## PRA1B4 (PRA1 family protein B4), Arabidopsis thaliana [O80915]

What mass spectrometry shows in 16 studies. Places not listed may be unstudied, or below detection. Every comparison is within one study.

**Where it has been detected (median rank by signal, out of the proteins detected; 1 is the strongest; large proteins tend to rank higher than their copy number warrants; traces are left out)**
  cultured cells	rank 840 of 2800 (1 study)
  seed	rank 2000 of 7800 (1 study)
  leaf epidermis	rank 2200 of 3700 (1 study)
  whole plant	rank 3400 of 6300 (3 studies, 1900 to 3600)
  root	rank 3400 of 6600 (5 studies, 2900 to 5000)
  shoot	rank 3900 of 6100 (2 studies, 3800 to 4100)
  seedling	rank 4000 of 6300 (3 studies, 1900 to 4100)

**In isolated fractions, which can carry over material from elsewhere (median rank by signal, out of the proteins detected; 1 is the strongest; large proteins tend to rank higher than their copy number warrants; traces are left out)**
  cultured cells, clathrin-coated vesicles	rank 450 of 3400 (1 study)
  seed, monosomes	rank 650 of 6300 (1 study)
  seed, polysomes	rank 1500 of 5300 (1 study)

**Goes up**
  Cvi-0 vs Col-0, imbibed seeds, monosomal fraction, in seeds of Arabidopsis thaliana accession Cvi-0 vs seeds of Arabidopsis thaliana accession Col-0: 2-fold (n=3)
  nitrogen starvation vs control with nitrogen, in Arabidopsis thaliana Col-0 plants: 1.5-fold (n=4)
  nitrogen starvation vs control with nitrogen, in atg5 knockout, in Arabidopsis thaliana plants: 2.4-fold (n=4)
  nitrogen starvation vs control with nitrogen, in atg7 knockout, in Arabidopsis thaliana plants: 1.5-fold (n=4)
  nitrogen starvation vs control with nitrogen, in atg8 nine-gene mutant, in Arabidopsis thaliana plants: 1.6-fold (n=4)